== glutathione transferase (gstm1) in Xenopus tropicalis ==

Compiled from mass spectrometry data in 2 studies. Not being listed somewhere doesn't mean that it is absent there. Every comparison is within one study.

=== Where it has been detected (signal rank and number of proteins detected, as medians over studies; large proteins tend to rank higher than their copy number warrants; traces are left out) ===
embryo  rank 150 of 1900 (1 study)
toe tip with claw  rank 520 of 2100 (1 study)

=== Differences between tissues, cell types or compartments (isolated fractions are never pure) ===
clawed inner toe tips vs back skin [Xenopus tropicalis]: 570-fold higher (n=3)